# Triticum aestivum LOC123155688 Enoyl reductase (ER) domain-containing protein

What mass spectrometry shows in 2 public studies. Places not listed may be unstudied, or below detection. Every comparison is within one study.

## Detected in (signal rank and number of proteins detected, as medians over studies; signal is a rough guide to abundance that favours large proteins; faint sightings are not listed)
root [#870 of 6100 (1 study)]
leaf [#2200 of 4100 (1 study)]

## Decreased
leaves of hydroponically grown wheat seedlings (cultivar Leningradskaya 6); drought (20% PEG-6000, 8 days) vs control: 1.3× (n=3)